# Macaca mulatta GOT2 (Aspartate aminotransferase)

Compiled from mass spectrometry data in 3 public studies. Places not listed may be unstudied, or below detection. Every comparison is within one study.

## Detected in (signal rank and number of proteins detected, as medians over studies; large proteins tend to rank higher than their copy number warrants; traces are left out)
  heart; rank 48 of 3300 (1 study)
  supramarginal gyrus; rank 71 of 6200 (1 study)
  liver; rank 64 of 4900 (1 study)
  hypothalamus; rank 75 of 6100 (1 study)
  adrenal gland; rank 88 of 7100 (1 study)
  hippocampus; rank 100 of 5800 (1 study)
  kidney; rank 110 of 5900 (1 study)
  superior temporal gyrus; rank 110 of 6000 (1 study)
  frontal pole; rank 120 of 6000 (1 study)
  skeletal muscle; rank 71 of 2000 (1 study)
  primary visual cortex; rank 56 of 1200 (1 study)
  dorsolateral prefrontal cortex; rank 55 of 1100 (1 study)
  pituitary gland; rank 150 of 7200 (1 study)
  entorhinal cortex; rank 86 of 1300 (1 study)
  skin of back; rank 190 of 5300 (1 study)
  duodenum; rank 210 of 5900 (1 study)
  ovary; rank 210 of 4400 (1 study)
  pancreas; rank 290 of 5300 (1 study)
  thyroid gland; rank 310 of 5000 (1 study)
  thymus; rank 390 of 6800 (1 study)
  stomach; rank 390 of 6600 (1 study)
  uterus; rank 340 of 4800 (1 study)
  cecum; rank 410 of 6500 (1 study)
  ileocecum; rank 400 of 5300 (1 study)
  fallopian tube; rank 460 of 6400 (1 study)
  lung; rank 480 of 6200 (1 study)
  femoral vein; rank 360 of 3300 (1 study)
  femoral artery; rank 380 of 3500 (1 study)
  facial skin; rank 400 of 3400 (1 study)
  spleen; rank 630 of 6400 (1 study)
  carotid artery; rank 590 of 4500 (1 study)
  aortic arch; rank 720 of 4800 (1 study)
  seminal plasma; rank 510 of 1600 (1 study)